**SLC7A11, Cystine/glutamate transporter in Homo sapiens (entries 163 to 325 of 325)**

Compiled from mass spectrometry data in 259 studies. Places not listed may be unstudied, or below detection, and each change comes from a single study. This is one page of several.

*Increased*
  human 22Rv1 prostate cancer cells vs human RWPE-1 benign prostate epithelial cells; 22Rv1 prostate cancer cells vs benign RWPE-1 cells, both in MEM: 2.5× (n=3)
  human A431 epidermoid carcinoma cells; gefitinib (24 h) vs untreated, both with BCL6 siRNA: 1.4× (n=3)
  human A549 cells; PR8 virus with NS1 F103/M106 infection vs mock: 2.6× (n=6)
  human A549 lung adenocarcinoma cells pre-treated with interferon alpha; RTCB knockout vs non-targeting control, both pre-treated with interferon alpha: 1.6× (n=4)
  differentiated polarized monolayers of human ARPE-19 cells; LPS (24 h) vs untreated: 4.2× (n=3)
  primary human brain astrocytes cultured from healthy cortical tissue; SARS-CoV-2 infection vs mock: 2.5× (n=3)
  primary human brain astrocytes cultured from healthy cortical tissue; HIV-1 and SARS-CoV-2 co-infection vs mock: 2× (n=3)
  primary human coronary artery endothelial cells cultured for 7 days; 1% O2 vs 20% O2 for 7 days: 4.6× (n=5)
  cultured human cells; covalent PIN1 inhibitor CL41 vs DMSO: 3.1× (n=2)
  cultured human cells; covalent PIN1 inhibitor CL71 vs DMSO: 2.7× (n=2)
  cultured human cells; covalent PIN1 inhibitor CL74 vs DMSO: 2.4× (n=2)
  human cultured cells; cysteine vs untreated: 2.7× (n=3)
  human DU145 prostate cancer cells; GC7 vs untreated: 2.3× (n=3)
  normal human epidermal keratinocytes cultured from neonatal foreskin; Q-VD-OPh vs DMSO vehicle: 3.3× (n=3)
  frontal cortex tissue homogenates from human donors; Alzheimer's disease (Braak 4-6) vs non-demented controls (Braak 0-3): 1.6× (n=30)
  parental human NCI-H1299 lung adenocarcinoma cells; CDDO-Me vs untreated: 4.9× (n=3)
  human NCI-H1299 lung adenocarcinoma cells with doxycycline-inducible ZNF746; CDDO-Me vs untreated, in uninduced ZNF746 line: 3.8× (n=3)
  human NCI-H1299 lung adenocarcinoma cells with doxycycline-inducible ZNF746; CDDO-Me vs no CDDO-Me, with doxycycline-induced ZNF746: 3.2× (n=3)
  human HCT116 cells with auxin-inducible degron-tagged UPF1; auxin-induced UPF1 depletion (12 h) vs DMSO: 2.2× (n=3)
  human HCT116 cells with auxin-inducible degron-tagged UPF1; auxin-induced UPF1 depletion (15 h) vs DMSO: 2.2× (n=5)
  human HCT116 cells with auxin-inducible degron-tagged UPF1; auxin-induced UPF1 depletion (18 h) vs DMSO: 2.7× (n=5)
  human HCT116 cells with auxin-inducible degron-tagged UPF1; auxin-induced UPF1 depletion (24 h) vs DMSO: 3.6× (n=4)
  human HEK293 cells; MFN2 knockout vs wild type: 2.5× (n=5)
  human HEK293T cells; ATP5PD knockout vs wild type: 3.7× (n=3)
  human HEK293T cells; miR-34a vs negative control siRNA: 1.4× (n=5)
  human HEK293T cells; abasic-modified miR-34a vs negative control siRNA: 1.3× (n=5)
  human HEK293T cells; cysteine-free medium vs complete medium (24 h): 2.6× (n=4)
  immature hepatocytes (day 16 of differentiation) derived from human embryonic stem cells; HNF4A DNA-binding domain deletion vs wild type, at day 16: 5× (n=4)
  human HepG2 cells; PRMT6 knockout vs none, both in JMJD5 knockout cells: 1.7× (n=3)
  human HT-1080 fibrosarcoma cells; RSL3 vs vehicle (DMSO): 1.7× (n=3)
  human HT29 colorectal cancer cells; PHD2 and GSTP1 double knockout vs control: 3.1× (n=3)
  human HT-29 colorectal adenocarcinoma cells; 25 µM mitragynine (24 h) vs DMSO vehicle: 2.1× (n=5)
  human HT-29 colorectal adenocarcinoma cells; 50 µM mitragynine (24 h) vs DMSO vehicle: 3.1× (n=5)
  human Huh7 hepatoma cells; 1 mM FAC vs untreated: 1.6× (n=4)
  human Huh7 hepatoma cells; 10 mM FAC vs untreated: 2.7× (n=4)
  human Huh7 hepatoma cells; 1 mM FAC with copper vs untreated: 1.6× (n=4)
  human Huh7 hepatoma cells; 10 mM FAC with copper vs untreated: 2.5× (n=4)
  proliferative early-passage human IMR90 lung fibroblasts; Inflachromene (5 days) vs untreated: 2.6× (n=3)
  proliferative early-passage human IMR90 lung fibroblasts; serum starvation (0.01% FBS, 1 day) vs complete medium: 3.4× (n=3)
  proliferative early-passage human IMR90 lung fibroblasts; hydrogen peroxide (2 h, lysed 24 h later) vs untreated: 1.7× (n=3)
  human iPSC-derived cells carrying doxycycline-inducible NGN2, cultured feeder-free; day 7 of neuronal induction vs undifferentiated iPSCs: 2× (n=3)
  human iPSC-derived cells carrying doxycycline-inducible NGN2, cultured feeder-free; day 14 of neuronal induction vs undifferentiated iPSCs: 2.8× (n=3)
  human induced pluripotent stem cells differentiated into keratinocytes in culture; passage 0 vs day 17 of differentiation: quantified only in Passage 0 (n=5)
  chronically BRAF-inhibitor adapted human K029A melanoma cells; pitavastatin (24 h) vs DMSO, in LacZ-expressing cells: 1.4× (n=3)
  lysosomes isolated by Lyso-IP from human K562 CRISPRi cells (total lysosomal extract); MYLIP knockdown vs non-targeting control: 1.5× (n=3)
  lysosomes isolated by Lyso-IP from human K562 CRISPRi cells (total lysosomal extract); ATP6V1E1 knockdown vs non-targeting control: 2.1× (n=3)
  human KASUMI-2 acute lymphoblastic leukemia cells; triciribine (6 h) vs DMSO (6 h): 1.5× (n=4)
  human KASUMI-2 acute lymphoblastic leukemia cells; triciribine (24 h) vs DMSO (24 h): 2.1× (n=4)
  human LNCaP prostate cancer cells vs human RWPE-1 benign prostate epithelial cells; LNCaP prostate cancer cells vs benign RWPE-1 cells, both in MEM: 5.4× (n=3)
  human LNCaP cells; compound T (48 h) vs DMSO: 2.8× (n=3)
  early-stage non-small cell lung cancer tumours; squamous cell carcinoma vs adenocarcinoma: 1.4× (n=32)
  human LX-2 hepatic stellate cell line lysates; TGF-β1 vs untreated: 2.1× (n=6)
  human MCF-7 breast cancer cells; FGF2 (24 h) vs control: quantified only in FGF2 24 h (n=3)
  human MCF-7 breast cancer cells; FGF4 (24 h) vs control: quantified only in FGF4 24 h (n=3)
  human MDA-MB-231 triple-negative breast cancer cells; TR-57 (150 nM, 48 h) vs DMSO vehicle: 3× (n=11)
  human MIA PaCa-2 pancreatic cancer cells; JPH203 vs untreated: 1.8× (n=3)
  human OMM2.5 uveal melanoma cells expressing Cas9 with a doxycycline-inducible CDS2 sgRNA; doxycycline-induced CDS2 knockout vs DMSO vehicle: 3.2× (n=3)
  human PC3 prostate cancer cells vs human RWPE-1 benign prostate epithelial cells; PC3 prostate cancer cells vs benign RWPE-1 cells, both in MEM: 1.8× (n=3)
  human PC3 cells; compound T (48 h) vs DMSO: 3.8× (n=3)
  human PC-3 prostate cancer cells; β-boswellic acid (50 µM, 48 h) vs untreated: 2× (n=3)
  human ReNcell neural stem cells differentiated into neurons; day 18 vs day 0 of neuronal induction, 3D culture: 3.5× (n=2)
  in vitro differentiated human SGBS adipocytes; 10 µM TBBPA vs DMSO (8 days): 5.3× (n=4)
  in vitro differentiated human SGBS adipocytes; 10 µM TCBPA vs DMSO (8 days): 2.5× (n=4)
  parental human SH-SY5Y neuroblastoma cells; CDDO-Me vs untreated: 2.7× (n=3)
  human SH-SY5Y neuroblastoma cells with doxycycline-inducible ZNF746; CDDO-Me vs no CDDO-Me, with doxycycline-induced ZNF746: 2.3× (n=3)
  human SH-SY5Y neuroblastoma cells; differentiation for 10 days vs undifferentiated, wild type: 3.2× (n=3)
  human SK-MEL-2 melanoma cells; CDS2 knockout vs control sgRNA: 2.7× (n=4)
  human SW620 colorectal adenocarcinoma cells vs human SW480 colorectal adenocarcinoma cells; SW620 vs SW480 cells: 2.1× (n=3)
  laser-microdissected grey matter of temporal cortex from human post-mortem brain; semantic dementia vs non-demented controls: 1.9× (n=22)
  human THP-1 cells; Semliki Forest virus infection vs mock: quantified only in SFV infected (n=4)
  small extracellular vesicles from human triple-negative breast cancer cells; chloroquine vs untreated: 1.9× (n=3)
  human U2OS cells; EL133 vs DMSO: 3.8× (n=4)
  human U2OS cells; Bardoxolone vs DMSO: 3.3× (n=4)
  primary human umbilical vein endothelial cells (HUVEC); 1 mM glyoxal (48 h) vs untreated: 3.1× (n=4)
  human umbilical vein endothelial cells (HUVEC) cultured under flow or static conditions; laminar shear stress vs static: 3.4× (n=4)
  human umbilical vein endothelial cells (HUVEC) cultured under flow or static conditions; oscillatory shear stress vs static: 4.3× (n=4)
  human UM-Chor1 chordoma cells expressing Cas9; TBXT-inhibiting DARPin D4 vs control DARPin E3_5, both with non-targeting sgRNA: 2.6× (n=3)
  human UM-Chor1 chordoma cells expressing Cas9; TBXT-inhibiting DARPin D4 vs control DARPin E3_5, both with IGFBP3 knockout: 2.4× (n=3)

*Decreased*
  BRAF-inhibitor-resistant human A375R melanoma cells selected with PLX4032 vs human A375 melanoma cells; BRAF-inhibitor-resistant A375R vs parental A375, both DMSO-treated: 2.2× (n=4)
  human A431 epidermoid carcinoma cells; gefitinib (48 h) vs untreated, both with control siRNA: 1.8× (n=3)
  human A549 cells; NS1 G184R vs NS1 G184 virus (F103/M106 background): 1.8× (n=6)
  human A549 lung adenocarcinoma cells; dexamethasone (1 µM, 48 h) vs untreated: 2.2× (n=4)
  human A549 cells; influenza A virus infection (18 h) vs mock: 1.8× (n=3)
  human AC16 cardiomyocyte cell line cells; shRPL3 with RPL3L expression vs parental RPL3-expressing cells, both with doxycycline for 8 days: 1.7× (n=3)
  human Calu-3 cells; SARS-CoV-2 infection (24 h) vs mock: 1.6× (n=3)
  cell surface-enriched proteins from primary human CD14+ monocytes cultured overnight; IFNα2a vs untreated: 1.7× (n=5)
  cultured human cells (FamC set); Torin vs DMSO: 1.3× (n=4)
  human neural stem cells differentiated in culture for 14 days vs human neural stem cells in culture; 14 days of differentiation (PBS) vs undifferentiated: quantified only in undifferentiated (n=3)
  embryoid bodies differentiated from human H9 embryonic stem cells vs human H9 embryonic stem cells; embryoid body differentiation vs undifferentiated stem cells: 1.7× (n=3)
  patient-derived GNS166 glioma stem cells cultured as adherent neural stem cell cultures; 5 µM FRB44 vs untreated: 2.4× (n=4)
  patient-derived GNS166 glioma stem cells cultured as adherent neural stem cell cultures; 5 µM FRB56 vs untreated: 2.5× (n=4)
  human GSC456 glioblastoma stem cells; YRDC knockdown vs control knockdown, both in high threonine medium: 1.3× (n=4)
  human HCC827 lung adenocarcinoma cells; gefitinib-resistant HCC827/GR vs parental HCC827: quantified only in HCC827 parental (n=3)
  human HCT-116 colon cancer cells; CB039 (24 h) vs DMSO: 2× (n=4)
  human HEK293 cells; MFN2-FLAG re-expression vs MFN2 knockout: 2.7× (n=5)
  human HEK293T cells; chronic heat stress 39 °C for 1 day vs 37 °C, wild type: 2.4× (n=3)
  human HEK293T cells; chronic heat stress 39 °C for 4 days vs 37 °C, wild type: 17× (n=3)
  human HEK293T cells; chronic heat stress 39 °C for 1 day vs 37 °C, Hsp90α knockout: 3× (n=3)
  human HEK293T cells; chronic heat stress 39 °C for 4 days vs 37 °C, Hsp90α knockout: 7.8× (n=3)
  human HEK293T cells; chronic heat stress 39 °C for 4 days vs 37 °C, Hsp90β knockout: 9.9× (n=3)
  NP-40-insoluble fraction of human IMR90 lung fibroblasts; replicative senescent vs proliferative: 1.5× (n=4)
  NP-40-soluble fraction of human IMR90 lung fibroblasts; replicative senescent vs proliferative: 1.6× (n=4)
  total lysate of human IMR90 lung fibroblasts; replicative senescent vs proliferative: 1.5× (n=4)
  human IMR90 lung fibroblasts; replicative senescent vs proliferative cells: 1.8× (n=4)
  human IMR90 lung fibroblasts; replicative senescence vs proliferative cells: 2.2× (n=4)
  human IMR90 lung fibroblasts; replicative senescence vs proliferative: 1.9× (n=4)
  human IMR90 lung fibroblasts; replicative senescence vs proliferative, both treated with 8 uM Bortezomib for 4 h: 2× (n=4)
  induced hepatocytes differentiated from human iPSCs in culture vs human induced pluripotent stem cells; induced hepatocytes vs iPSCs, both control: 6.5× (n=5)
  human induced pluripotent stem cells differentiated into keratinocytes in culture; day 17 of differentiation vs day 0: quantified only in Day 0 (n=5)
  human iPSC-derived (KOLF2.1J) neurons differentiated for 21 days; HSV-1 (MOI 1, 5 days) vs mock infection: quantified only in mock 5 d (n=3)
  human LNCaP cells grown in charcoal-stripped serum medium; 10 nM R1881 vs ethanol vehicle: 4.2× (n=3)
  membrane proteins from human lung adenocarcinoma cell lines; CL1-5 cell line vs CL1-0 cell line: quantified only in CL1-0 (n=3)
  human MCF10A cells; TGF-β1 (10 days) vs untreated: 2.5× (n=2)
  human MCF7 breast cancer cells; long-term estrogen-deprived (LTED) cells in their own estrogen-free medium vs parental cells in normal medium: 1.6× (n=3)
  human MDA-MB-231 breast cancer cells; CD44 siRNA knockdown vs control: 1.6× (n=3)
  human MDA-MB-231 breast cancer cells; palbociclib (7 days) vs DMSO, serum-free medium for the last 24 h: 1.4× (n=3)
  human MDA-MB-231 triple-negative breast cancer cells; radioresistant vs parental (radiosensitive): 2.1× (n=3)
  human NCI-H1944 lung adenocarcinoma cells; IFN-γ (24 h) vs no IFN-γ, both with negative control siRNA: 1.3× (n=3)
  human PaTu-8988T pancreatic cancer cells; 500 nM brequinar (24 h) vs DMSO: 1.4× (n=3)
  human PaTu-8988T pancreatic cancer cells; 5 uM brequinar (24 h) vs DMSO: 1.3× (n=3)
  primary proximal tubular epithelial cells cultured from human kidney; hypoxia (1% O2, 24 h) vs normoxia (20% O2, 24 h): 1.3× (n=3)
  human PSN1 pancreatic cancer cells; JNJ-64619178 plus indisulam (96 h) vs DMSO: 5× (n=8)
  human RPE1 cells arrested in G1 with palbociclib; palbociclib 6 days vs 2 days: 2× (n=3)
  human RPE1 cells arrested in G1 with palbociclib; palbociclib alone (enlarged) vs palbociclib plus Torin1 for 6 days: 2.1× (n=3)
  human RPE1 cells arrested in G1 with palbociclib; enlarged cells vs contact-inhibited cells, both in palbociclib for 6 days: 1.4× (n=3)
  human SKOV3-IP1 ovarian cancer cells; 500 nM decitabine vs untreated: 3.8× (n=3)
  human THP-1 cells; DYRK1A inhibitor SM13797 (24 h) vs DMSO: 1.9× (n=3)
  human naive pluripotent stem cells differentiated in 2D culture toward trophectoderm; 2% DMSO vs N2B27 medium without DMSO: 4.6×
  human U251 glioblastoma cells under continuous temozolomide treatment; temozolomide for 6 days vs untreated: 1.9× (n=5)

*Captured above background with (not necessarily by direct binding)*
  anti-HA pull-downs from human A549 cells expressing HA-tagged viral proteins; HA-SARS-CoV-2 ORF3 pull-down vs control pull-down: 4.2× (n=4)
  streptavidin pull-downs of biotinylated proteins from CD9-knockout human A549 lung epithelial cells; CD9-TurboID vs cytosolic TurboID, 60 min biotin: quantified only in CD9 uninfected 60 min (n=3)
  streptavidin pull-downs of surface proximity-biotinylated proteins from human BLM melanoma cells; anti-PD-L1 proximity biotinylation pull-down vs IgG1 isotype control: 3× (n=3)
  streptavidin pull-downs of BN2-labeled proteins from human cells with doxycycline-inducible APEX2-ILK; APEX2-ILK induced vs not induced: 2.1× (n=3)
  anti-FLAG pull-downs from human HEK Flp-In T-REx 293 cells; N-terminally FLAG-HA-tagged FAM98A pull-down vs parental cells without construct: 2.2× (n=3)
  BirA*-FLAG bait BioID streptavidin pull-downs from human Flp-In T-REx 293 cells; Kir2.1 wild-type BioID vs transmembrane control BioID: quantified only in Kir2.1 WT (n=3)
  cell surface of human 293T cells; biotinylated glycoproteins vs non-biotinylated background, parental cells: 150× (n=4)
  anti-FLAG pull-downs from human HEK293T cells co-expressing PLD3 and FICD; PLD3-FLAG pull-down vs untagged PLD3 control: quantified only in PLD3-FLAG bait (n=3)
  anti-FLAG pull-downs from human MDA-MB-231 cells; Flag-UBL3 pull-down vs Flag-UBL3 C113/114A mutant pull-down: 5.5× (n=3)
  anti-galectin-9 immunoprecipitates from human monocyte-derived dendritic cells vs anti-IgG isotype control immunoprecipitates from human monocyte-derived dendritic cells; galectin-9 IP vs isotype IgG IP: quantified only in Gal9 IP (n=3)
  streptavidin pull-downs of biotinylated proteins from human MRC-5/hTERT lung fibroblasts expressing TurboID fusions; TYK2-TurboID vs TurboID-GFP-NES, both with IFN-α2 for 120 min: 15× (n=3)

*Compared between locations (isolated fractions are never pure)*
  Homo sapiens A549 cells; late vs early endosomes, infected without amphotericin B: 1.6× lower (n=3)
  Homo sapiens cardiac progenitor cells extracellular vesicles; P1 subpopulation vs unfractionated bulk sEVs: 3.3× higher (n=4)
  small extracellular vesicles from human cardiac progenitor cell cultures, SEC-separated; P1 vs P2 subpopulation: 2.8× higher (n=4)
  Homo sapiens; foreskin fibroblasts vs H9 embryonic stem cells: 1.5× lower (n=3)
  Homo sapiens; HUVECs vs iPSCs: quantified only in iPSC (n=3)
  extracellular vesicles from human MDA-MB-231 breast cancer cells; MoVes vs small EVs: 2.1× higher (n=3)
  Homo sapiens trophectoderm stem cells; extracellular vesicles vs whole cell lysate: quantified only in EVs (n=6)

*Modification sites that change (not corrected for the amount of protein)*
  K12 ubiquitination (GlyGly-lysine) (Q9UPY5): human meningeal cells derived from primary cells, cultured in vitro; TRAF7 knockdown vs GFP shRNA control: 5.1× higher (n=3)
  K30 ubiquitination (GlyGly-Lys) (Q9UPY5): human A549-ACE2 cells; SARS-CoV-2 infection (24 h) vs mock: 2.3× higher (n=4)
  K4 ubiquitination (GlyGly-lysine) (Q9UPY5): human meningeal cells derived from primary cells, cultured in vitro; TRAF7 knockdown vs GFP shRNA control: 10× higher (n=3)
  S26 phosphorylation (Q9UPY5): human A549 cells; HBSS starvation (1 h) vs fed DMEM: 2× higher (n=6)
  S26 phosphorylation (Q9UPY5): human BL-2 Burkitt lymphoma cells; 30 min anti-IgM stimulation vs unstimulated, both with DMSO solvent: 3.1× higher (n=2)
  S26 phosphorylation (Q9UPY5): human cardiac myocytes (HCM) in culture; 10% serum (10 min) vs untreated: 1.6× higher (n=4)
  S26 phosphorylation (Q9UPY5): human coronary artery endothelial cells in culture; VEGFA (15 min) vs untreated: 3.7× higher (n=4)
  S26 phosphorylation (Q9UPY5): human H1944 lung adenocarcinoma cells grown after hormone deprivation; hydrocortisone (2.75 µM, 48 h) vs vehicle: 3.1× lower (n=3)
  S26 phosphorylation (Q9UPY5): human foreskin fibroblast HFF-1 cells; monkeypox virus infection (12 h) vs mock: 4.4× higher (n=5)
  S26 phosphorylation (Q9UPY5): human OVCAR5 ovarian cancer cells; cisplatin for 24 h vs untreated, V5 control cells: 2.4× lower (n=4)
  S26 phosphorylation (Q9UPY5): human OVCAR5 ovarian cancer cells; cisplatin for 24 h vs untreated, V5-CT45 cells: 2.9× lower (n=4)
  S26 phosphorylation (Q9UPY5): human pancreatic ductal adenocarcinoma cells; copanlisib (24 h) vs vehicle control (24 h): 1.7× lower (n=3)
  S26 phosphorylation (Q9UPY5): human RPE1 epithelial cells; DYRK1B-SFB overexpression (doxycycline, 36 h) vs DYRK1B control line: 1.4× higher (n=2)
  T9 phosphorylation (Q9UPY5): human retinal pigment epithelial cells; USP7 inhibitor (2 h) vs untreated: 1.4× higher (n=3)
  T9 phosphorylation (Q9UPY5): human retinal pigment epithelial cells; USP7 inhibitor (4 h) vs untreated: 2.4× higher (n=2)
  T9 phosphorylation (Q9UPY5): human retinal pigment epithelial cells; okadaic acid vs untreated: 1.4× higher (n=3)